== Proteome changes in human 22Rv1 prostate cancer cells after long-term zinc exposure ==

22Rv1 cells were cultured under chronic zinc exposure until they became zinc-accumulating, and were compared with the parental untreated cells by label-free LC-MS. The model asks how prolonged zinc oversupply reshapes prostate cancer cells. Sustained zinc excess normally induces zinc exporters and other metal-responsive genes through the transcription factor MTF-1.

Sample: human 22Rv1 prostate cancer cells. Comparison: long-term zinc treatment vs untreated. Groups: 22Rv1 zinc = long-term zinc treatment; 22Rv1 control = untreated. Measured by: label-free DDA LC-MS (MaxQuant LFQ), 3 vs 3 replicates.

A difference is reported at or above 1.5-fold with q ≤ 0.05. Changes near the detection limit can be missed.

Of 5019 proteins tested, 169 were higher and 140 lower in “22Rv1 zinc” than in “22Rv1 control”.

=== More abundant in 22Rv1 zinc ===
Aldehyde dehydrogenase 1A1 (ALDH1A1) [P00352]: 280×, 3/3 agree; PI-PLC X domain-containing protein 3 (PLCXD3) [Q63HM9]: 230×, 3/3 agree; Proton-coupled zinc antiporter SLC30A1 (SLC30A1) [Q9Y6M5]: 110×, 3/3 agree; Argininosuccinate synthase (ASS1) [P00966]: 110×, 3/3 agree; Transmembrane protein 59 (TMEM59) [Q9BXS4]: 78×, 3/3 agree; Cathepsin F (CTSF) [Q9UBX1]: 41×, 3/3 agree; Integral membrane protein 2B (ITM2B) [Q9Y287]: 40×, 3/3 agree; Apolipoprotein E (APOE) [P02649]: 27×, 3/3 agree; Voltage-dependent calcium channel subunit alpha-2/delta-1 (CACNA2D1) [P54289]: 26×, 3/3 agree; Fibronectin (FN1) [P02751]: 25×, 3/3 agree; Tax1-binding protein 1 (TAX1BP1) [Q86VP1]: 25×, 3/3 agree; Clusterin (CLU) [P10909]: 24×, 3/3 agree; Solute carrier family 2, facilitated glucose transporter member 1 (SLC2A1) [P11166]: 22×, 3/3 agree; Transmembrane protein 132A (TMEM132A) [Q24JP5]: 12×, 3/3 agree; Protein AHNAK2 (AHNAK2) [Q8IVF2]: 10×, 3/3 agree; Amyloid beta precursor like protein 2 (APLP2) [Q06481]: 9.8×, 3/3 agree; Ephrin type-A receptor 2 (EPHA2) [P29317]: 9.5×, 3/3 agree; Neutral cholesterol ester hydrolase 1 (NCEH1) [Q6PIU2]: 8.9×, 3/3 agree; Next to BRCA1 gene 1 protein (NBR1) [Q14596]: 8.1×, 3/3 agree; Protocadherin beta-2 (PCDHB2) [Q9Y5E7]: 7.8×, 3/3 agree; Amyloid-beta precursor protein (APP) [P05067]: 7.6×, 3/3 agree; Receptor-type tyrosine-protein phosphatase F (PTPRF) [P10586]: 7.3×, 3/3 agree; Transferrin receptor protein 1 (TFRC) [P02786]: 6.9×, 3/3 agree; Volume-regulated anion channel subunit LRRC8A (LRRC8A) [Q8IWT6]: 6.7×, 3/3 agree; Villin-1 (VIL1) [P09327]: 6.6×, 3/3 agree; Sulfhydryl oxidase 1 (QSOX1) [O00391]: 6.1×, 3/3 agree; Dehydrogenase/reductase SDR family member 2, mitochondrial (DHRS2) [Q13268]: 6×, 3/3 agree; Solute carrier family 12 member 7 (SLC12A7) [Q9Y666]: 5.3×, 3/3 agree; Cadherin-1 (CDH1) [P12830]: 5.2×, 3/3 agree; Sodium-coupled neutral amino acid symporter 2 (SLC38A2) [Q96QD8]: 4.9×, 3/3 agree.
Kunitz-type protease inhibitor 2 (SPINT2) [O43291]: 4.9×, 3/3 agree; Agrin (AGRN) [O00468]: 4.8×, 3/3 agree; Insulin-like growth factor 2 mRNA-binding protein 1 (IGF2BP1) [Q9NZI8]: 4.6×, 3/3 agree; Ephrin type-A receptor 3 (EPHA3) [P29320]: 4.5×, 3/3 agree; Cellular retinoic acid-binding protein 1 (CRABP1) [P29762]: 4.3×, 3/3 agree; Protein tyrosine phosphatase type IVA 1 (PTP4A1) [Q93096]: 4.1×, 3/3 agree; Kunitz-type protease inhibitor 1 (SPINT1) [O43278]: 4×, 3/3 agree; Gasdermin-D (GSDMD) [P57764]: 3.9×, 3/3 agree; NAD(P)H dehydrogenase [quinone] 1 (NQO1) [P15559]: 3.9×, 3/3 agree; Retrotransposon-derived protein PEG10 (PEG10) [Q86TG7]: 3.7×, 3/3 agree; Neural proliferation differentiation and control protein 1 (NPDC1) [Q9NQX5]: 3.6×, 3/3 agree; Plexin-A2 (PLXNA2) [O75051]: 3.6×, 3/3 agree; Ferritin heavy chain (FTH1) [P02794]: 3.6×, 3/3 agree; Sorbin and SH3 domain-containing protein 1 (SORBS1) [Q9BX66]: 3.5×, 3/3 agree; Sodium/hydrogen exchanger 1 (SLC9A1) [P19634]: 3.5×, 3/3 agree; Tumor necrosis factor receptor superfamily member 10B (TNFRSF10B) [O14763]: 3.5×, 3/3 agree; Endosome/lysosome-associated apoptosis and autophagy regulator 1 (ELAPOR1) [Q6UXG2]: 3.5×, 3/3 agree; Occludin (OCLN) [Q16625]: 3.5×, 3/3 agree; CD151 antigen (CD151) [P48509]: 3.4×, 3/3 agree; Thioredoxin-interacting protein (TXNIP) [Q9H3M7]: 3.4×, 3/3 agree; Pericentriolar material 1 protein (PCM1) [Q15154]: 3.4×, 3/3 agree; Methylthioribulose-1-phosphate dehydratase (APIP) [Q96GX9]: 3.2×, 3/3 agree; Tumor necrosis factor receptor superfamily member 21 (TNFRSF21) [O75509]: 3.2×, 3/3 agree; CD166 antigen (ALCAM) [Q13740]: 3.1×, 3/3 agree; Alpha-1,6-mannosyl-glycoprotein 2-beta-N-acetylglucosaminyltransferase (MGAT2) [Q10469]: 3.1×, 3/3 agree; Trans-Golgi network integral membrane protein 2 (TGOLN2) [O43493]: 3.1×, 3/3 agree; Coxsackievirus and adenovirus receptor (CXADR) [P78310]: 3.1×, 3/3 agree; InaD-like protein (PATJ) [Q8NI35]: 3.1×, 3/3 agree; Delta(24)-sterol reductase (DHCR24) [Q15392]: 3.1×, 3/3 agree; Syntenin-1 (SDCBP) [O00560]: 3×, 3/3 agree.
Sequestosome-1 (SQSTM1) [Q13501]: 3×, 3/3 agree; E3 ubiquitin-protein ligase HERC2 (HERC2) [O95714]: 3×, 3/3 agree; Galactosylgalactosylxylosylprotein 3-beta-glucuronosyltransferase 3 (B3GAT3) [O94766]: 3×, 3/3 agree; PTB domain-containing engulfment adapter protein 1 (GULP1) [Q9UBP9]: 3×, 3/3 agree; Y-box-binding protein 2 (YBX2) [Q9Y2T7]: 2.9×, 3/3 agree; Myeloid-associated differentiation marker (MYADM) [Q96S97]: 2.9×, 3/3 agree; Syntaxin-6 (STX6) [O43752]: 2.8×, 3/3 agree; Leucine-rich repeat-containing protein 58 (LRRC58) [Q96CX6]: 2.8×, 3/3 agree; Cathepsin B (CTSB) [P07858]: 2.8×, 3/3 agree; Golgi integral membrane protein 4 (GOLIM4) [O00461]: 2.8×, 3/3 agree; Attractin (ATRN) [O75882]: 2.8×, 3/3 agree; Rac GTPase-activating protein 1 (RACGAP1) [Q9H0H5]: 2.7×, 3/3 agree; Heat shock 70 kDa protein 13 (HSPA13) [P48723]: 2.7×, 3/3 agree; Procollagen-lysine,2-oxoglutarate 5-dioxygenase 2 (PLOD2) [O00469]: 2.6×, 3/3 agree; Anthrax toxin receptor 2 (ANTXR2) [P58335]: 2.6×, 3/3 agree; Protein arginine N-methyltransferase 3 (PRMT3) [O60678]: 2.6×, 3/3 agree; Epithelial discoidin domain-containing receptor 1 (DDR1) [Q08345]: 2.5×, 3/3 agree; High affinity cationic amino acid transporter 1 (SLC7A1) [P30825]: 2.5×, 3/3 agree; Calcium/calmodulin-dependent protein kinase type II subunit delta (CAMK2D) [Q13557]: 2.5×, 3/3 agree; Metal cation symporter ZIP14 (SLC39A14) [Q15043]: 2.5×, 3/3 agree; Asparagine synthetase [glutamine-hydrolyzing] (ASNS) [P08243]: 2.5×, 3/3 agree; Cancer/testis antigen 1 (CTAG1A) [P78358]: 2.5×, 3/3 agree; Arylsulfatase A (ARSA) [P15289]: 2.5×, 3/3 agree; Prostaglandin F2 receptor negative regulator (PTGFRN) [Q9P2B2]: 2.5×, 3/3 agree; Nicotinate phosphoribosyltransferase (NAPRT) [Q6XQN6]: 2.5×, 3/3 agree; Deoxyribonuclease-2-alpha (DNASE2) [O00115]: 2.4×, 3/3 agree; Cathepsin D (CTSD) [P07339]: 2.4×, 3/3 agree; Rab GTPase-activating protein 1 (RABGAP1) [Q9Y3P9]: 2.4×, 3/3 agree; Divergent protein kinase domain 2A (DIPK2A) [Q8NDZ4]: 2.3×, 3/3 agree; Renin receptor (ATP6AP2) [O75787]: 2.3×, 3/3 agree.
Immunoglobulin superfamily member 8 (IGSF8) [Q969P0]: 2.3×, 3/3 agree; Carboxypeptidase D (CPD) [O75976]: 2.3×, 3/3 agree; Protein MAL2 (MAL2) [Q969L2]: 2.3×, 3/3 agree; cAMP-dependent protein kinase type I-alpha regulatory subunit (PRKAR1A) [P10644]: 2.3×, 3/3 agree; Cystatin-C (CST3) [P01034]: 2.3×, 3/3 agree; Transcription factor MafF (MAFF) [Q9ULX9]: 2.3×, 3/3 agree; Heparan sulfate 2-O-sulfotransferase 1 (HS2ST1) [Q7LGA3]: 2.2×, 3/3 agree; Trophoblast glycoprotein (TPBG) [Q13641]: 2.2×, 3/3 agree; Endonuclease G, mitochondrial (ENDOG) [Q14249]: 2.2×, 3/3 agree; Alpha-1,3-mannosyl-glycoprotein 2-beta-N-acetylglucosaminyltransferase (MGAT1) [P26572]: 2.2×, 3/3 agree; Ubiquitin-like protein 3 (UBL3) [O95164]: 2.2×, 3/3 agree; Microtubule-associated protein RP/EB family member 2 (MAPRE2) [Q15555]: 2.2×, 3/3 agree; 2-iminobutanoate/2-iminopropanoate deaminase (RIDA) [P52758]: 2.2×, 3/3 agree; Equilibrative nucleoside transporter 1 (SLC29A1) [Q99808]: 2.2×, 3/3 agree; Tetraspanin-14 (TSPAN14) [Q8NG11]: 2.2×, 3/3 agree; Tensin-3 (TNS3) [Q68CZ2]: 2.1×, 3/3 agree; Testis-expressed protein 264 (TEX264) [Q9Y6I9]: 2.1×, 3/3 agree; Inactive C-alpha-formylglycine-generating enzyme 2 (SUMF2) [Q8NBJ7]: 2.1×, 3/3 agree; Transmembrane protein 87A (TMEM87A) [Q8NBN3]: 2.1×, 3/3 agree; Heat shock protein beta-1 (HSPB1) [P04792]: 2.1×, 3/3 agree; Leucyl-cystinyl aminopeptidase (LNPEP) [Q9UIQ6]: 2.1×, 3/3 agree; Mitochondrial intermediate peptidase (MIPEP) [Q99797]: 2.1×, 3/3 agree; Dihydropteridine reductase (QDPR) [P09417]: 2.1×, 3/3 agree; m7GpppX diphosphatase (DCPS) [Q96C86]: 2×, 3/3 agree; Phosphoserine aminotransferase (PSAT1) [Q9Y617]: 2×, 3/3 agree; Vesicle-associated membrane protein 7 (VAMP7) [P51809]: 2×, 3/3 agree; Ribosome maturation protein SBDS (SBDS) [Q9Y3A5]: 2×, 3/3 agree; Acid ceramidase (ASAH1) [Q13510]: 2×, 3/3 agree; Centromere protein F (CENPF) [P49454]: 1.9×, 3/3 agree; 5'-3' exonuclease PLD3 (PLD3) [Q8IV08]: 1.9×, 3/3 agree.
14 kDa phosphohistidine phosphatase (PHPT1) [Q9NRX4]: 1.9×, 3/3 agree; Serine/threonine-protein phosphatase 2A 56 kDa regulatory subunit alpha isoform (PPP2R5A) [Q15172]: 1.9×, 3/3 agree; Sulfide:quinone oxidoreductase, mitochondrial (SQOR) [Q9Y6N5]: 1.9×, 3/3 agree; Heat shock 70 kDa protein 1B (HSPA1B/HSPA1A) [P0DMV9]: 1.9×, 3/3 agree; Cancer/testis antigen 2 (CTAG2) [O75638]: 1.9×, 3/3 agree; Surfeit locus protein 1 (SURF1) [Q15526]: 1.9×, 3/3 agree; Ras-related protein R-Ras2 (RRAS2) [P62070]: 1.8×, 3/3 agree; Cell growth regulator with EF hand domain protein 1 (CGREF1) [Q99674]: 1.8×, 3/3 agree; Disintegrin and metalloproteinase domain-containing protein 10 (ADAM10) [O14672]: 1.8×, 3/3 agree; Testis-specific Y-encoded-like protein 2 (TSPYL2) [Q9H2G4]: 1.8×, 3/3 agree; Lysosomal acid lipase/cholesteryl ester hydrolase (LIPA) [P38571]: 1.8×, 3/3 agree; Amino acid transporter heavy chain SLC3A2 (SLC3A2) [P08195]: 1.8×, 3/3 agree; Syntaxin-10 (STX10) [O60499]: 1.8×, 3/3 agree; Pleckstrin homology domain-containing family F member 1 (PLEKHF1) [Q96S99]: 1.8×, 3/3 agree; Platelet-activating factor acetylhydrolase 2, cytoplasmic (PAFAH2) [Q99487]: 1.8×, 3/3 agree; Palmitoyl-protein thioesterase 1 (PPT1) [P50897]: 1.8×, 3/3 agree; GPI-anchor transamidase (PIGK) [Q92643]: 1.8×, 3/3 agree; Lipase maturation factor 2 (LMF2) [Q9BU23]: 1.8×, 3/3 agree; Pyrroline-5-carboxylate reductase 1, mitochondrial (PYCR1) [P32322]: 1.7×, 3/3 agree; CMP-N-acetylneuraminate-beta-galactosamide-alpha-2,3-sialyltransferase 1 (ST3GAL1) [Q11201]: 1.7×, 3/3 agree; Lysosomal protective protein (CTSA) [P10619]: 1.7×, 3/3 agree; Pyridoxal-dependent decarboxylase domain-containing protein 1 (PDXDC1) [Q6P996]: 1.7×, 3/3 agree; Estradiol 17-beta-dehydrogenase 11 (HSD17B11) [Q8NBQ5]: 1.7×, 3/3 agree; Heat shock protein beta-6 (HSPB6) [O14558]: 1.7×, 3/3 agree; Starch-binding domain-containing protein 1 (STBD1) [O95210]: 1.7×, 3/3 agree; Peroxiredoxin-like 2A (PRXL2A) [Q9BRX8]: 1.7×, 3/3 agree; Stromal cell-derived factor 2-like protein 1 (SDF2L1) [Q9HCN8]: 1.7×, 3/3 agree; PDZ and LIM domain protein 5 (PDLIM5) [Q96HC4]: 1.7×, 3/3 agree; Cysteine and glycine-rich protein 1 (CSRP1) [P21291]: 1.6×, 3/3 agree; Adenosine 5'-monophosphoramidase HINT2 (HINT2) [Q9BX68]: 1.6×, 3/3 agree.
Unconventional myosin-Ie (MYO1E) [Q12965]: 1.6×, 3/3 agree; Metal transporter CNNM3 (CNNM3) [Q8NE01]: 1.6×, 3/3 agree; Cytosol aminopeptidase (LAP3) [P28838]: 1.6×, 3/3 agree; Serine protease HTRA2, mitochondrial (HTRA2) [O43464]: 1.6×, 3/3 agree; Glycine--tRNA ligase (GARS1) [P41250]: 1.6×, 3/3 agree; Transmembrane prolyl 4-hydroxylase (P4HTM) [Q9NXG6]: 1.6×, 3/3 agree; Uncharacterized protein KIAA2013 (KIAA2013) [Q8IYS2]: 1.6×, 3/3 agree; Glycosaminoglycan xylosylkinase (FAM20B) [O75063]: 1.6×, 3/3 agree; Signal recognition particle receptor subunit beta (SRPRB) [Q9Y5M8]: 1.5×, 3/3 agree; Small COPII coat GTPase SAR1B (SAR1B) [Q9Y6B6]: 1.5×, 3/3 agree; Sideroflexin-3 (SFXN3) [Q9BWM7]: 1.5×, 3/3 agree; Syntaxin-12 (STX12) [Q86Y82]: 1.5×, 3/3 agree; Unconventional myosin-Ib (MYO1B) [O43795]: 1.5×, 3/3 agree; Multifunctional procollagen lysine hydroxylase and glycosyltransferase LH3 (PLOD3) [O60568]: 1.5×, 3/3 agree; Vesicle-associated membrane protein 8 (VAMP8) [Q9BV40]: 1.5×, 3/3 agree; Aldehyde dehydrogenase family 3 member A2 (ALDH3A2) [P51648]: 1.5×, 3/3 agree; Glutathione S-transferase kappa 1 (GSTK1) [Q9Y2Q3]: 1.5×, 3/3 agree; N-acylneuraminate cytidylyltransferase (CMAS) [Q8NFW8]: 1.5×, 3/3 agree; Protein CREG1 (CREG1) [O75629]: 1.5×, 3/3 agree.

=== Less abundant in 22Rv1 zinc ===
Protein O-glucosyltransferase 3 (POGLUT3) [Q7Z4H8]: 33×, 2/2 agree; Glutamate carboxypeptidase 2 (FOLH1/FOLH1B) [Q04609]: 27×, 3/3 agree; Metalloreductase STEAP2 (STEAP2) [Q8NFT2]: 25×, 2/2 agree; Pleckstrin homology-like domain family A member 2 (PHLDA2) [Q53GA4]: 21×, 2/2 agree; Brain acid soluble protein 1 (BASP1) [P80723]: 13×, 3/3 agree; Microtubule-associated protein 2 (MAP2) [P11137]: 13×, 3/3 agree; Vimentin (VIM) [P08670]: 13×, 3/3 agree; Cytochrome c oxidase subunit 6B1 (COX6B1) [P14854]: 11×, 3/3 agree; Glycogen phosphorylase, liver form (PYGL) [P06737]: 9.6×, 3/3 agree; A-kinase anchor protein 9 (AKAP9) [Q99996]: 9.2×, 3/3 agree; Epidermal growth factor receptor (EGFR) [P00533]: 9.1×, 3/3 agree; Peroxisomal carnitine O-octanoyltransferase (CROT) [Q9UKG9]: 8.6×, 3/3 agree; Glutathione peroxidase 1 (GPX1) [P07203]: 5.9×, 3/3 agree; A-kinase anchor protein 12 (AKAP12) [Q02952]: 5.9×, 3/3 agree; Phospholipid phosphatase 1 (PLPP1) [O14494]: 5.6×, 3/3 agree; HLA class I histocompatibility antigen, B alpha chain (HLA-B) [P01889]: 5.2×, 3/3 agree; Protein S100-P (S100P) [P25815]: 5.1×, 3/3 agree; Calponin-3 (CNN3) [Q15417]: 4.9×, 3/3 agree; LINE-1 retrotransposable element ORF1 protein (L1RE1) [Q9UN81]: 4.9×, 3/3 agree; Inactive tyrosine-protein kinase 7 (PTK7) [Q13308]: 4.7×, 3/3 agree; Keratin, type I cytoskeletal 19 (KRT19) [P08727]: 4.4×, 3/3 agree; Hexokinase-2 (HK2) [P52789]: 4.3×, 3/3 agree; Importin-4 (IPO4) [Q8TEX9]: 4.1×, 3/3 agree; Monocarboxylate transporter 4 (SLC16A3) [O15427]: 4.1×, 3/3 agree; Ladinin-1 (LAD1) [O00515]: 4×, 3/3 agree.
D-beta-hydroxybutyrate dehydrogenase, mitochondrial (BDH1) [Q02338]: 3.8×, 3/3 agree; Ganglioside-induced differentiation-associated protein 1 (GDAP1) [Q8TB36]: 3.7×, 3/3 agree; Melanoma-associated antigen D1 (MAGED1) [Q9Y5V3]: 3.5×, 2/2 agree; Retinol dehydrogenase 11 (RDH11) [Q8TC12]: 3.4×, 3/3 agree; Phospholipid hydroperoxide glutathione peroxidase GPX4 (GPX4) [P36969]: 3.4×, 3/3 agree; Kelch repeat and BTB domain-containing protein 11 (KBTBD11) [O94819]: 3.3×, 3/3 agree; Mitochondrial amidoxime-reducing component 1 (MTARC1) [Q5VT66]: 3.3×, 3/3 agree; Proline-rich protein 36 (PRR36) [Q9H6K5]: 3.3×, 3/3 agree; Keratin, type II cytoskeletal 8 (KRT8) [P05787]: 3.2×, 3/3 agree; Microtubule-associated protein 1B (MAP1B) [P46821]: 3.2×, 3/3 agree; Aldo-keto reductase family 1 member C3 (AKR1C3) [P42330]: 3.1×, 3/3 agree; Protein kinase C delta type (PRKCD) [Q05655]: 3.1×, 3/3 agree; Heme-binding protein 2 (HEBP2) [Q9Y5Z4]: 3×, 3/3 agree; Myomegalin (PDE4DIP) [Q5VU43]: 2.9×, 3/3 agree; Microtubule cross-linking factor 2 (MTCL2) [O94964]: 2.9×, 3/3 agree; Arginase-2, mitochondrial (ARG2) [P78540]: 2.9×, 3/3 agree; Cysteine and glycine-rich protein 2 (CSRP2) [Q16527]: 2.9×, 3/3 agree; Galectin-1 (LGALS1) [P09382]: 2.8×, 3/3 agree; E1A-binding protein p400 (EP400) [Q96L91]: 2.7×, 3/3 agree; Abasic site processing protein HMCES (HMCES) [Q96FZ2]: 2.7×, 3/3 agree; Methylmalonate-semialdehyde/malonate-semialdehyde dehydrogenase [acylating], mitochondrial (ALDH6A1) [Q02252]: 2.7×, 3/3 agree; Protein mono-ADP-ribosyltransferase PARP14 (PARP14) [Q460N5]: 2.7×, 3/3 agree; Cysteine-rich protein 2 (CRIP2) [P52943]: 2.6×, 3/3 agree; Melanophilin (MLPH) [Q9BV36]: 2.6×, 3/3 agree; Creatine kinase B-type (CKB) [P12277]: 2.6×, 3/3 agree.
Myosin phosphatase Rho-interacting protein (MPRIP) [Q6WCQ1]: 2.6×, 3/3 agree; Suppressor APC domain-containing protein 2 (SAPCD2) [Q86UD0]: 2.4×, 3/3 agree; Signal transducer and activator of transcription 6 (STAT6) [P42226]: 2.4×, 3/3 agree; Serine/threonine-protein kinase D1 (PRKD1) [Q15139]: 2.4×, 2/2 agree; Mitochondrial pyruvate carrier 2 (MPC2) [O95563]: 2.4×, 3/3 agree; Calmin (CLMN) [Q96JQ2]: 2.4×, 3/3 agree; Zinc finger MYM-type protein 3 (ZMYM3) [Q14202]: 2.4×, 3/3 agree; Helicase-like transcription factor (HLTF) [Q14527]: 2.3×, 3/3 agree; Keratin, type I cytoskeletal 18 (KRT18) [P05783]: 2.3×, 3/3 agree; 1-acylglycerol-3-phosphate O-acyltransferase ABHD5 (ABHD5) [Q8WTS1]: 2.3×, 3/3 agree; Stromal interaction molecule 1 (STIM1) [Q13586]: 2.2×, 3/3 agree; Ras-related protein Rab-32 (RAB32) [Q13637]: 2.2×, 2/2 agree; Specifically androgen-regulated gene protein (SARG) [Q9BW04]: 2.2×, 3/3 agree; Hyaluronan mediated motility receptor (HMMR) [O75330]: 2.2×, 3/3 agree; Grainyhead-like protein 2 homolog (GRHL2) [Q6ISB3]: 2.2×, 3/3 agree; Ral GTPase-activating protein subunit alpha-1 (RALGAPA1) [Q6GYQ0]: 2.2×, 3/3 agree; tRNA (guanine(37)-N(1))-methyltransferase (TRMT5) [Q32P41]: 2.1×, 3/3 agree; Serpin B6 (SERPINB6) [P35237]: 2.1×, 3/3 agree; Myeloid differentiation primary response protein MyD88 (MYD88) [Q99836]: 2.1×, 3/3 agree; NAD(+) hydrolase SARM1 (SARM1) [Q6SZW1]: 2.1×, 3/3 agree; RNA-binding motif protein, Y chromosome, family 1 member D (RBMY1D/RBMY1E/RBMY1B/…) [P0C7P1]: 2×, 3/3 agree; Ral GTPase-activating protein subunit beta (RALGAPB) [Q86X10]: 2×, 3/3 agree; Ankycorbin (RAI14) [Q9P0K7]: 2×, 3/3 agree; Homeobox protein Hox-B13 (HOXB13) [Q92826]: 2×, 2/2 agree; CD9 antigen (CD9) [P21926]: 2×, 3/3 agree.
Protein NDRG1 (NDRG1) [Q92597]: 2×, 3/3 agree; Tetratricopeptide repeat protein 38 (TTC38) [Q5R3I4]: 2×, 3/3 agree; Thioredoxin-related transmembrane protein 4 (TMX4) [Q9H1E5]: 2×, 3/3 agree; Nuclear receptor corepressor 1 (NCOR1) [O75376]: 1.9×, 3/3 agree; RelA-associated inhibitor (PPP1R13L) [Q8WUF5]: 1.9×, 3/3 agree; Rootletin (CROCC) [Q5TZA2]: 1.9×, 3/3 agree; 1-phosphatidylinositol 4,5-bisphosphate phosphodiesterase beta-4 (PLCB4) [Q15147]: 1.9×, 3/3 agree; DIS3-like exonuclease 2 (DIS3L2) [Q8IYB7]: 1.9×, 3/3 agree; Phenazine biosynthesis-like domain-containing protein (PBLD) [P30039]: 1.9×, 3/3 agree; Echinoderm microtubule-associated protein-like 2 (EML2) [O95834]: 1.9×, 3/3 agree; Serine protease FAM111A (FAM111A) [Q96PZ2]: 1.9×, 3/3 agree; Stromal cell-derived factor 2 (SDF2) [Q99470]: 1.9×, 2/2 agree; Serine/threonine-protein kinase VRK3 (VRK3) [Q8IV63]: 1.9×, 3/3 agree; LanC-like protein 2 (LANCL2) [Q9NS86]: 1.9×, 3/3 agree; MORF4 family-associated protein 1 (MRFAP1) [Q9Y605]: 1.8×, 3/3 agree; Hexokinase-1 (HK1) [P19367]: 1.8×, 3/3 agree; Hepatocyte nuclear factor 3-alpha (FOXA1) [P55317]: 1.8×, 3/3 agree; Cytochrome c oxidase assembly protein COX20, mitochondrial (COX20) [Q5RI15]: 1.8×, 3/3 agree; Ubiquitin-fold modifier-conjugating enzyme 1 (UFC1) [Q9Y3C8]: 1.8×, 3/3 agree; Bifunctional 3'-phosphoadenosine 5'-phosphosulfate synthase 1 (PAPSS1) [O43252]: 1.8×, 3/3 agree; Methanethiol oxidase (SELENBP1) [Q13228]: 1.8×, 3/3 agree; Caldesmon (CALD1) [Q05682]: 1.8×, 3/3 agree; Ferrochelatase, mitochondrial (FECH) [P22830]: 1.8×, 3/3 agree; Probable bifunctional dTTP/UTP pyrophosphatase/methyltransferase protein (ASMTL) [O95671]: 1.8×, 3/3 agree; Maleylacetoacetate isomerase (GSTZ1) [O43708]: 1.8×, 3/3 agree.
Filamin-B (FLNB) [O75369]: 1.8×, 3/3 agree; Unconventional myosin-Id (MYO1D) [O94832]: 1.7×, 3/3 agree; Myeloid leukemia factor 2 (MLF2) [Q15773]: 1.7×, 3/3 agree; Fructose-bisphosphate aldolase C (ALDOC) [P09972]: 1.7×, 3/3 agree; DISP complex protein LRCH3 (LRCH3) [Q96II8]: 1.7×, 3/3 agree; Pyruvate carboxylase, mitochondrial (PC) [P11498]: 1.7×, 3/3 agree; Lysophospholipid acyltransferase 5 (LPCAT3) [Q6P1A2]: 1.7×, 3/3 agree; Ethanolamine-phosphate cytidylyltransferase (PCYT2) [Q99447]: 1.7×, 3/3 agree; F-box only protein 22 (FBXO22) [Q8NEZ5]: 1.7×, 3/3 agree; Dolichol-phosphate mannosyltransferase subunit 3 (DPM3) [Q9P2X0]: 1.7×, 3/3 agree; Proto-oncogene tyrosine-protein kinase Src (SRC) [P12931]: 1.7×, 3/3 agree; Acetyl-CoA acetyltransferase, cytosolic (ACAT2) [Q9BWD1]: 1.7×, 3/3 agree; Probable ATP-dependent RNA helicase DDX59 (DDX59) [Q5T1V6]: 1.7×, 3/3 agree; Glucosamine 6-phosphate N-acetyltransferase (GNPNAT1) [Q96EK6]: 1.7×, 3/3 agree; Sin3 histone deacetylase corepressor complex component SDS3 (SUDS3) [Q9H7L9]: 1.6×, 3/3 agree; RNA-binding protein 6 (RBM6) [P78332]: 1.6×, 3/3 agree; Isocitrate dehydrogenase [NADP], mitochondrial (IDH2) [P48735]: 1.6×, 3/3 agree; Alpha-endosulfine (ENSA) [O43768]: 1.6×, 3/3 agree; Transcriptional regulator ATRX (ATRX) [P46100]: 1.6×, 3/3 agree; Cyclin-dependent kinase 4 (CDK4) [P11802]: 1.6×, 3/3 agree; Selenoprotein H (SELENOH) [Q8IZQ5]: 1.6×, 3/3 agree; Patatin-like phospholipase domain-containing protein 6 (PNPLA6) [Q8IY17]: 1.6×, 3/3 agree; Inosine triphosphate pyrophosphatase (ITPA) [Q9BY32]: 1.6×, 3/3 agree; Signal recognition particle subunit SRP54 (SRP54) [P61011]: 1.6×, 3/3 agree; Protein unc-13 homolog B (UNC13B) [O14795]: 1.6×, 3/3 agree.
Poly(A) polymerase alpha (PAPOLA) [P51003]: 1.6×, 3/3 agree; Zinc finger protein 512 (ZNF512) [Q96ME7]: 1.6×, 3/3 agree; Catechol O-methyltransferase (COMT) [P21964]: 1.6×, 3/3 agree; DNA repair nuclease/redox regulator APEX1 (APEX1) [P27695]: 1.6×, 3/3 agree; Perilipin-3 (PLIN3) [O60664]: 1.5×, 3/3 agree; Phosphoacetylglucosamine mutase (PGM3) [O95394]: 1.5×, 3/3 agree; Parafibromin (CDC73) [Q6P1J9]: 1.5×, 3/3 agree; Sodium/potassium-transporting ATPase subunit beta-1 (ATP1B1) [P05026]: 1.5×, 3/3 agree; Sorbitol dehydrogenase (SORD) [Q00796]: 1.5×, 3/3 agree; Tubulin beta-3 chain (TUBB3) [Q13509]: 1.5×, 3/3 agree; Histone H1.0 (H1-0) [P07305]: 1.5×, 3/3 agree; CCA tRNA nucleotidyltransferase 1, mitochondrial (TRNT1) [Q96Q11]: 1.5×, 3/3 agree; ATP-dependent RNA helicase DHX30 (DHX30) [Q7L2E3]: 1.5×, 3/3 agree; Peptidyl-prolyl cis-trans isomerase FKBP3 (FKBP3) [Q00688]: 1.5×, 3/3 agree; Actin-related protein 2/3 complex subunit 1B (ARPC1B) [O15143]: 1.5×, 3/3 agree.

The zinc exporter ZnT1 (SLC30A1) is among the strongest increases, confirming a response to zinc. Aldehyde dehydrogenase 1A1 and argininosuccinate synthase rise sharply, as do the junction proteins E-cadherin and occludin, while vimentin, PSMA (FOLH1) and STEAP2 fall. Because the zinc-adapted cells were derived over a long period, some differences may reflect selection of a subline as well as the direct effect of zinc.